Title: mrpl-28 Mitochondrial Ribosomal Protein, Large in Caenorhabditis elegans [O76606]

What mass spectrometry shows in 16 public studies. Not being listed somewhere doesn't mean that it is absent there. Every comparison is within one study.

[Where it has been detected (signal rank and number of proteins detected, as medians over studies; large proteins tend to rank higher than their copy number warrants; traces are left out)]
- young adult  rank 1300 of 5200 (2 studies, 1100 to 1400)
- gonad  rank 950 of 2500 (1 study)
- whole animal  rank 1400 of 5000 (3 studies, 1400 to 1800)
- whole organism  rank 1600 of 4500 (5 studies, 1100 to 1900)
- whole body  rank 2100 of 5100 (4 studies, 1800 to 2400)
- intestine  rank 1400 of 2100 (1 study)
- larva  rank 2200 of 3300 (1 study)

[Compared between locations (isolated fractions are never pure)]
- gonad vs intestine, single-worm tissue — Caenorhabditis elegans — 2.6-fold higher (n=6)
- gonad vs intestine — Caenorhabditis elegans — 3.5-fold higher (n=3)